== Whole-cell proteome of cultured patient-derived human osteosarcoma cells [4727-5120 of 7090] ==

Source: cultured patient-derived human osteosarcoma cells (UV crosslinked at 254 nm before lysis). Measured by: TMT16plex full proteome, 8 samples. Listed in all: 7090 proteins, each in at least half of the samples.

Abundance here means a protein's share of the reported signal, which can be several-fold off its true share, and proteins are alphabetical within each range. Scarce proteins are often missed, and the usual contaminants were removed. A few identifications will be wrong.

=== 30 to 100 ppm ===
gene	protein_name
ACAD11	Acyl-CoA dehydrogenase family member 11
ALS2	Alsin
AP1G2	AP-1 complex subunit gamma-like 2
ATP13A3	Polyamine-transporting ATPase 13A3
ATP6V0A2	V-type proton ATPase 116 kDa subunit a 2
B3GALT6	Beta-1,3-galactosyltransferase 6
BEND3	BEN domain-containing protein 3
BRAF	Serine/threonine-protein kinase B-raf
CEP83	Centrosomal protein of 83 kDa
CHD6	Chromodomain-helicase-DNA-binding protein 6
CPS1	Carbamoyl-phosphate synthase [ammonia], mitochondrial
CTSZ	Cathepsin Z
EFNB1	Ephrin-B1
EHHADH	Peroxisomal bifunctional enzyme
FBXL18	F-box/LRR-repeat protein 18
FBXL20	F-box and leucine-rich repeat protein 20, isoform CRA_a
GLIPR2	Golgi-associated plant pathogenesis-related protein 1
GTF2H3	General transcription factor IIH subunit 3
GULP1	PTB domain-containing engulfment adapter protein 1
ING3	Inhibitor of growth protein
JAM3	Junctional adhesion molecule C
LRRC41	Leucine-rich repeat-containing protein 41
MCAT	Malonyl-CoA-acyl carrier protein transacylase, mitochondrial
MIEF1	Mitochondrial dynamics protein MID51
MOB2	MOB kinase activator 2
MYO10	Unconventional myosin-X
NDUFB11	NADH dehydrogenase [ubiquinone] 1 beta subcomplex subunit 11, mitochondrial
OCIAD2	OCIA domain-containing protein 2
PFDN5	Prefoldin subunit 5
PLAU	Urokinase-type plasminogen activator
PRKAG2	5'-AMP-activated protein kinase subunit gamma-2
PTBP3	Polypyrimidine tract-binding protein 3
PYM1	Partner of Y14 and mago
RAB9A	Ras-related protein Rab-9A
RCC1L	RCC1-like G exchanging factor-like protein
RFT1	Protein RFT1 homolog
RTN4IP1	NAD(P)H oxidoreductase RTN4IP1, mitochondrial
SAMD1	Sterile alpha motif domain-containing protein 1
SERINC3	Serine incorporator 3
SMARCAL1	SWI/SNF-related matrix-associated actin-dependent regulator of chromatin subfamily A-like protein 1
TGFB1	Transforming growth factor beta-1 proprotein
TNRC6A	Trinucleotide repeat-containing gene 6A protein
TXNDC17	Thioredoxin domain-containing protein 17
TYW3	tRNA wybutosine-synthesizing protein 3 homolog
USP32	Ubiquitin carboxyl-terminal hydrolase 32
VPS72	Vacuolar protein sorting-associated protein 72 homolog
ZBTB11	Zinc finger and BTB domain-containing protein 11
ZFP36L1	mRNA decay activator protein ZFP36L1
ZKSCAN1	Zinc finger protein with KRAB and SCAN domains 1
ZNF629	Zinc finger protein 629

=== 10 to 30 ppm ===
gene	description
A0A096LP75	Protein LOC102723897
A0A0B4J2A0	Sedoheptulokinase
ACOT13	Acyl-coenzyme A thioesterase 13
ACTR5	Actin-related protein 5
ADAT1	tRNA-specific adenosine deaminase 1
ADGRE5	Adhesion G protein-coupled receptor E5
AEBP1	Adipocyte enhancer-binding protein 1
AGFG2	Arf-GAP domain and FG repeat-containing protein 2
AGO1	Protein argonaute-1
AHCYL2	Adenosylhomocysteinase 3
AHDC1	Transcription factor Gibbin
AK6	Adenylate kinase isoenzyme 6
AKR1C2	Aldo-keto reductase family 1 member C2
ALG10	Dol-P-Glc:Glc(2)Man(9)GlcNAc(2)-PP-Dol alpha-1,2-glucosyltransferase
AMOTL2	Angiomotin-like protein 2
ANK1	Ankyrin-1
ANTXR2	Anthrax toxin receptor 2
AP3M2	AP-3 complex subunit mu-2
AP4M1	AP-4 complex subunit mu-1
ARF6	ADP-ribosylation factor 6
ARHGAP22	Rho GTPase-activating protein 22
ARL8A	ADP-ribosylation factor-like protein 8A
ASAH1	Acid ceramidase
ATG12	Ubiquitin-like protein ATG12
B4DLN1	Mitochondrial dicarboxylate carrier
BANP	Protein BANP
BAP1	Ubiquitin carboxyl-terminal hydrolase
BCAR3	Breast cancer anti-estrogen resistance protein 3
BCAS3	Breast carcinoma-amplified sequence 3
BCKDK	Branched-chain alpha-ketoacid dehydrogenase kinase
BCL7C	B-cell CLL/lymphoma 7 protein family member C
BDH1	D-beta-hydroxybutyrate dehydrogenase, mitochondrial
BORCS6	BLOC-1-related complex subunit 6
BRD1	Bromodomain-containing protein 1
BRD9	Bromodomain-containing protein 9
BUD31	Protein BUD31 homolog
C11orf54	Ester hydrolase C11orf54
C15orf38-AP3S2	Protein C15orf38-AP3S2
C17orf80	Mitochondrial nucleoid associated protein 1
C18orf8	Regulator of MON1-CCZ1 complex
C19orf47	Uncharacterized protein C19orf47
C1GALT1	Glycoprotein-N-acetylgalactosamine 3-beta-galactosyltransferase 1
C1orf122	Uncharacterized protein C1orf122
C1orf52	UPF0690 protein C1orf52
C2orf69	Mitochondrial protein C2orf69
C7orf25	UPF0415 protein C7orf25
C7orf50	Cholesin
C8orf33	UPF0488 protein C8orf33
CALM2	Calmodulin
CAMLG	Guided entry of tail-anchored proteins factor CAMLG
CARNMT1	Carnosine N-methyltransferase
CAVIN2	Caveolae-associated protein 2
CBLB	E3 ubiquitin-protein ligase CBL-B
CCDC186	Coiled-coil domain-containing protein 186
CCDC43	CCDC43 protein
CCDC9B	Coiled-coil domain-containing protein 9B
CD151	Tetraspanin
CDK5RAP1	Mitochondrial tRNA methylthiotransferase CDK5RAP1
CDKL5	Cyclin-dependent kinase-like 5
CHCHD6	MICOS complex subunit
CHD9	Chromodomain-helicase-DNA-binding protein 9
CHEK2	Serine/threonine-protein kinase Chk2
CHPF2	Chondroitin sulfate glucuronyltransferase
CHTF18	Chromosome transmission fidelity protein 18 homolog
CIAO2A	Cytosolic iron-sulfur assembly component 2A
CIZ1	Cip1-interacting zinc finger protein
CLN5	Ceroid-lipofuscinosis neuronal protein 5
CNOT11	CCR4-NOT transcription complex subunit 11
CNOT6L	CCR4-NOT transcription complex subunit 6-like
CNPY4	Protein canopy homolog 4
COA1	Cytochrome c oxidase assembly factor 1 homolog
COASY	Bifunctional coenzyme A synthase
COQ8B	Atypical kinase COQ8B, mitochondrial
COX6B1	Cytochrome c oxidase subunit 6B1
COX7C	Cytochrome c oxidase subunit 7C, mitochondrial
CPNE7	Copine-7
CRTC2	CREB-regulated transcription coactivator 2
CSNK1E	Casein kinase I isoform epsilon
CTDNEP1	CTD nuclear envelope phosphatase 1
CTU2	Cytoplasmic tRNA 2-thiolation protein 2
CXorf38	Uncharacterized protein CXorf38
DCAF11	DDB1- and CUL4-associated factor 11
DCAF16	DDB1- and CUL4-associated factor 16
DCBLD1	Discoidin, CUB and LCCL domain-containing protein 1
DENND2B	DENN domain-containing protein 2B
DHX34	Probable ATP-dependent RNA helicase DHX34
DIPK2A	Divergent protein kinase domain 2A
DMAC2L	ATP synthase subunit s, mitochondrial
DNAJB2	DnaJ homolog subfamily B member 2
DNAJC15	DnaJ homolog subfamily C member 15
DNASE2	Deoxyribonuclease-2-alpha
DOCK2	Dedicator of cytokinesis protein 2
DOCK4	Dedicator of cytokinesis protein 4
DOP1B	Protein DOP1B
DTD1	D-tyrosyl-tRNA(Tyr) deacylase
DUSP11	RNA/RNP complex-1-interacting phosphatase
ECM1	Extracellular matrix protein 1
EFR3A	Protein EFR3 homolog A
ELAVL2	ELAV-like protein
EMC10	ER membrane protein complex subunit 10
EPB41L1	Band 4.1-like protein 1
EPHB4	Ephrin type-B receptor 4
ERCC4	DNA repair endonuclease XPF
ERCC5	DNA repair protein-complementing XP-G cells
FAM107B	Protein FAM107B
FAM118B	Protein FAM118B
FAM120B	Constitutive coactivator of peroxisome proliferator-activated receptor gamma
FAM136A	Protein FAM136A
FAU	40S ribosomal protein S30
FBXO28	F-box only protein 28
FCHSD1	F-BAR and double SH3 domains protein 1
FILIP1L	Filamin A-interacting protein 1-like
FKBP2	Peptidyl-prolyl cis-trans isomerase FKBP2
FLCN	Folliculin
FLYWCH2	FLYWCH family member 2
FOXJ2	Forkhead box protein J2
FOXO3	Forkhead box protein O3
FSD1	Fibronectin type III and SPRY domain-containing protein 1
GDAP1	Ganglioside-induced differentiation-associated protein 1
GLA	Alpha-galactosidase A
GLE1	mRNA export factor GLE1
GMFB	Glia maturation factor beta
GPALPP1	GPALPP motifs-containing protein 1
GPATCH1	G patch domain-containing protein 1
GPCPD1	Glycerophosphocholine phosphodiesterase GPCPD1
GPX1	Glutathione peroxidase
GRAMD1A	GRAM domain-containing protein 1A
GSTM2	Glutathione S-transferase Mu 2
GTPBP2	GTP-binding protein 2
HAUS2	HAUS augmin-like complex subunit 2
HAX1	HCLS1-associated protein X-1
HDDC2	5'-deoxynucleotidase HDDC2
HMGN1	Non-histone chromosomal protein HMG-14
HOMER1	Homer protein homolog 1
HOMER2	Homer protein homolog 2
HPF1	Histone PARylation factor 1
HPS6	BLOC-2 complex member HPS6
HTRA1	Serine protease HTRA1
IBA57	Iron-sulfur cluster assembly factor IBA57, mitochondrial
IFI35	Interferon-induced 35 kDa protein
IFIT1	Antiviral innate immune response effector IFIT1
IFT172	Intraflagellar transport protein 172 homolog
IFT25	Intraflagellar transport protein 25 homolog
ITGA7	Integrin alpha-7
KAT6A	Histone acetyltransferase
KBTBD4	Kelch repeat and BTB domain-containing protein 4
KCTD5	BTB/POZ domain-containing protein KCTD5
KIF3B	Kinesin-like protein KIF3B
KLHL22	Kelch-like protein 22
KPNA4	Importin subunit alpha-3
LDLR	Low-density lipoprotein receptor
LIX1L	LIX1-like protein
LPAR1	LPAR1 protein
LRCH4	Leucine-rich repeat and calponin homology domain-containing protein 4
LRIF1	Ligand-dependent nuclear receptor-interacting factor 1
LZTS2	Leucine zipper putative tumor suppressor 2
MACO1	Macoilin
MAD2L2	Mitotic spindle assembly checkpoint protein MAD2B
MADD	MAP kinase-activating death domain protein
MAGI3	Membrane-associated guanylate kinase, WW and PDZ domain-containing protein 3
MAP3K2	Mitogen-activated protein kinase kinase kinase 2
MAPKAP1	Target of rapamycin complex 2 subunit MAPKAP1
MAZ	Myc-associated zinc finger protein
MCL1	Induced myeloid leukemia cell differentiation protein Mcl-1
MCM10	MCM10 minichromosome maintenance deficient 10 (S. cerevisiae), isoform CRA_b
MCRIP1	Mapk-regulated corepressor-interacting protein 1
MED20	Mediator of RNA polymerase II transcription subunit 20
MED7	Mediator of RNA polymerase II transcription subunit 7
MED8	Mediator of RNA polymerase II transcription subunit 8
MEST	Mesoderm-specific transcript homolog protein
MGLL	Monoglyceride lipase
MIER1	Mesoderm induction early response protein 1
MIF4GD	MIF4G domain-containing protein
MINK1	Misshapen-like kinase 1
MOSPD2	Motile sperm domain-containing protein 2
MPP1	55 kDa erythrocyte membrane protein
MRTFA	MKL/myocardin-like protein 1
MT-ATP6	ATP synthase F(0) complex subunit a
MTBP	Mdm2-binding protein
MTG1	Mitochondrial ribosome-associated GTPase 1
MTX3	Metaxin-3
MYO19	Unconventional myosin-XIX
NCDN	Neurochondrin
NECAP1	Adaptin ear-binding coat-associated protein 1
NEK1	Serine/threonine-protein kinase Nek1
NHSL3	NHS-like protein 3
NME4	Nucleoside diphosphate kinase
NME6	Nucleoside diphosphate kinase
NPM3	Nucleoplasmin-3
NR2F2	COUP transcription factor 2
NRDE2	Nuclear exosome regulator NRDE2
NT5C3B	7-methylguanosine phosphate-specific 5'-nucleotidase
NTAN1	Protein N-terminal asparagine amidohydrolase
NUDT16	U8 snoRNA-decapping enzyme
PARP10	Poly [ADP-ribose] polymerase
PCIF1	mRNA (2'-O-methyladenosine-N(6)-)-methyltransferase
PEX16	Peroxisomal membrane protein PEX16
PHACTR4	Phosphatase and actin regulator 4
PHC3	Polyhomeotic-like protein 3
PHF2	Lysine-specific demethylase PHF2
PHLPP1	PH domain leucine-rich repeat-containing protein phosphatase 1
PI4K2B	Phosphatidylinositol 4-kinase type 2 beta
PIGO	GPI ethanolamine phosphate transferase 3, catalytic subunit
PLA2G15	Group XV phospholipase A2
PLAUR	Urokinase plasminogen activator surface receptor
POLG	DNA polymerase subunit gamma-1
POLR1G	DNA-directed RNA polymerase I subunit RPA34
PPP4R3B	Serine/threonine-protein phosphatase 4 regulatory subunit 3B
PRAF2	PRA1 family protein 2
PRMT9	Protein arginine N-methyltransferase 9
PSMG3	Proteasome assembly chaperone 3
PTAR1	Protein prenyltransferase alpha subunit repeat-containing protein 1
PTEN	Phosphatidylinositol 3,4,5-trisphosphate 3-phosphatase and dual-specificity protein phosphatase PTEN
PTGIS	Prostacyclin synthase
PTPRS	Receptor-type tyrosine-protein phosphatase S
PTRHD1	Putative peptidyl-tRNA hydrolase PTRHD1
PUDP	Pseudouridine-5'-phosphatase
PUS3	tRNA pseudouridine(38/39) synthase
RAB27A	Ras-related protein Rab-27A
RAB43	Ras-related protein Rab-43
RAB5B	Ras-related protein Rab-5B
RAB5IF	GEL complex subunit OPTI
RABAC1	Prenylated Rab acceptor protein 1
RAD1	Cell cycle checkpoint protein RAD1
RAD18	E3 ubiquitin-protein ligase RAD18
RAP2B	Ras-related protein Rap-2b
RASA2	Ras GTPase-activating protein 2
RBBP9	Putative hydrolase RBBP9
RBMS1	RNA-binding motif, single-stranded-interacting protein 1
REEP3	Receptor expression-enhancing protein 3
RFK	Riboflavin kinase
RGS3	Regulator of G-protein signaling 3
RHOBTB3	Rho-related BTB domain-containing protein 3
RHOC	Rho-related GTP-binding protein RhoC
RIC1	Guanine nucleotide exchange factor subunit RIC1
RILPL1	RILP-like protein 1
RNF34	E3 ubiquitin-protein ligase RNF34
RPA3	Replication protein A 14 kDa subunit
RPP38	Ribonuclease P protein subunit p38
RPS27	Small ribosomal subunit protein eS27
RRN3	RNA polymerase I-specific transcription initiation factor RRN3
RSBN1	Round spermatid basic protein 1
RUFY2	RUN and FYVE domain-containing protein 2
RUNX2	Runt-related transcription factor 2
SBF2	Myotubularin-related protein 13
SCAI	Protein SCAI
SCARA3	Scavenger receptor class A member 3
SCRN3	Secernin-3
SDC1	Syndecan-1
SELO	Selenoprotein O
SEPHS2	Selenide, water dikinase 2
SEPT5	Septin-5
SESTD1	SEC14 domain and spectrin repeat-containing protein 1
SETD1A	Histone-lysine N-methyltransferase SETD1A
SFXN2	Sideroflexin-2
SHROOM2	Protein Shroom2
SIRT6	NAD-dependent protein deacylase sirtuin-6
SKIC8	Superkiller complex protein 8
SLC17A5	Sialin
SLC25A32	Solute carrier family 25 member 32
SLC25A33	Solute carrier family 25 member 33
SLC25A40	Mitochondrial glutathione transporter SLC25A40
SLC30A1	Proton-coupled zinc antiporter SLC30A1
SLC35A4	SLC35A4 upstream open reading frame protein
SLC37A4	Glucose-6-phosphate exchanger SLC37A4
SLC44A2	Choline transporter-like protein 2
SLC7A11	Cystine/glutamate transporter
SLC8A1	Sodium/calcium exchanger 1
SLC9A1	Sodium/hydrogen exchanger 1
SMCR8	Guanine nucleotide exchange protein SMCR8
SMG5	Nonsense-mediated mRNA decay factor SMG5
SMYD4	SET and MYND domain-containing protein 4
SNCA	Alpha-synuclein
SNX8	Sorting nexin-8
SSH3	Protein phosphatase Slingshot homolog 3
STK11IP	Serine/threonine-protein kinase 11-interacting protein
SUZ12	Polycomb protein SUZ12
SYDE1	Rho GTPase-activating protein SYDE1
TADA3	Transcriptional adapter 3
TAF1	Transcription initiation factor TFIID subunit 1
TAF5	Transcription initiation factor TFIID subunit 5
TAF5L	TAF5-like RNA polymerase II p300/CBP-associated factor-associated factor 65 kDa subunit 5L
TAF7	Transcription initiation factor TFIID subunit 7
TAF8	Transcription initiation factor TFIID subunit 8
TAPT1	Transmembrane anterior posterior transformation protein 1 homolog
TARBP1	tRNA (guanosine(18)-2'-O)-methyltransferase TARBP1
TAX1BP3	Tax1-binding protein 3
TCF12	Transcription factor 12
TEAD1	Transcriptional enhancer factor TEF-1
TFPI2	Tissue factor pathway inhibitor 2
TGFBR1	Receptor protein serine/threonine kinase
THBS3	Thrombospondin-3
TMED7-TICAM2	Protein TMED7-TICAM2
TMEM41A	Transmembrane protein 41A
TMEM65	Transmembrane protein 65
TMEM68	Transmembrane protein 68
TMEM9	Transmembrane protein 9
TMEM97	Sigma intracellular receptor 2
TOP3B	DNA topoisomerase
TPRKB	EKC/KEOPS complex subunit TPRKB
TRAF7	E3 ubiquitin-protein ligase TRAF7
TRAM2	Translocating chain-associated membrane protein 2
TRIM21	E3 ubiquitin-protein ligase TRIM21
TRMU	Mitochondrial tRNA-specific 2-thiouridylase 1
TSC22D4	TSC22 domain family protein 4
TSEN34	tRNA-splicing endonuclease subunit Sen34
TSPAN14	Tetraspanin
TSPAN4	Tetraspanin
TSPAN6	Tetraspanin-6
TSPYL1	Testis-specific Y-encoded-like protein 1
TTC17	Tetratricopeptide repeat protein 17
TTC28	Tetratricopeptide repeat protein 28
TTC39C	Tetratricopeptide repeat protein 39C
TUBA1C	Tubulin alpha-1C chain
TUBE1	Tubulin epsilon chain
UBE2C	Ubiquitin-conjugating enzyme E2 C
UBE2J1	Ubiquitin-conjugating enzyme E2 J1
UBE2J2	Ubiquitin-conjugating enzyme E2 J2
UEVLD	Ubiquitin-conjugating enzyme E2 variant 3
UHRF2	E3 ubiquitin-protein ligase UHRF2
UPRT	Uncharacterized protein
URI1	Unconventional prefoldin RPB5 interactor 1
VAMP5	Vesicle-associated membrane protein 5
VANGL1	Vang-like protein 1
VLDLR	Very low-density lipoprotein receptor
VMP1	Vacuole membrane protein 1
VPS39	Vam6/Vps39-like protein
VRK2	Serine/threonine-protein kinase VRK2
WASF1	Actin-binding protein WASF1
WBP4	WW domain-binding protein 4
WNT5B	Protein Wnt-5b
WWP2	NEDD4-like E3 ubiquitin-protein ligase WWP2
YJU2	Splicing factor YJU2
ZBTB8OS	Protein archease
ZDHHC17	Palmitoyltransferase ZDHHC17
ZEB2	Zinc finger E-box binding homeobox 2
ZHX1	Zinc fingers and homeoboxes protein 1
ZHX3	Zinc fingers and homeoboxes protein 3
ZNF280C	Zinc finger protein 280C
ZNF354A	Zinc finger protein 354A
ZNF512B	Zinc finger protein 512B
ZNF609	Zinc finger protein 609
ZNF768	Zinc finger protein 768
ZNF800	Zinc finger protein 800